**BCLAF1 co-immunoprecipitation from human acute myeloid leukemia cells**

BCLAF1 (BCL2-associated transcription factor 1) was immunoprecipitated from cultured human acute myeloid leukemia cells, and the co-purifying proteins were compared with those from a control pull-down. BCLAF1 is a nuclear protein that associates with spliceosome components and regulates alternative splicing, especially intron retention. In AML it is needed to splice the ATF4 mRNA productively, which keeps up ATF4-driven amino acid metabolism.

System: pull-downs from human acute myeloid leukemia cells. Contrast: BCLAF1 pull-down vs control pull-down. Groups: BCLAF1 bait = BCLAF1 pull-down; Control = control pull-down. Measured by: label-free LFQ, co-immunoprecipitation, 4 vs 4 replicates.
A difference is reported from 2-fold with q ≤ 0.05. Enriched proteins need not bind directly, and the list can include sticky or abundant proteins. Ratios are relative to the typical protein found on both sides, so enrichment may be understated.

Of 831 proteins tested, 8 were enriched.

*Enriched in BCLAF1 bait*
Symbol	Protein id	Description	Fold	Replicates agreeing
PRMT1	Q99873	Protein arginine N-methyltransferase 1	62×	4/4
BCLAF1	Q9NYF8	Bcl-2-associated transcription factor 1	25×	4/4
C1QBP	Q07021	Complement component 1 Q subcomponent-binding protein, mitochondrial	8.9×	4/4
EIF4A3	P38919	Eukaryotic initiation factor 4A-III	6.3×	4/4
ERH	P84090	Enhancer of rudimentary homolog	5.9×	4/4
PNN	Q9H307	Pinin	4.4×	4/4
TRA2B	P62995	Transformer-2 protein homolog beta	4.1×	4/4
THRAP3	Q9Y2W1	Thyroid hormone receptor-associated protein 3	3.3×	4/4

Besides the bait, the enriched proteins include THRAP3, a close paralogue and known partner of BCLAF1, and several mRNA-processing factors: the exon junction complex core protein EIF4A3, Pinin, the splicing regulator TRA2B and ERH. PRMT1, the main arginine methyltransferase, shows the strongest enrichment of all. Co-purification over a control pull-down does not show that these proteins bind BCLAF1 directly.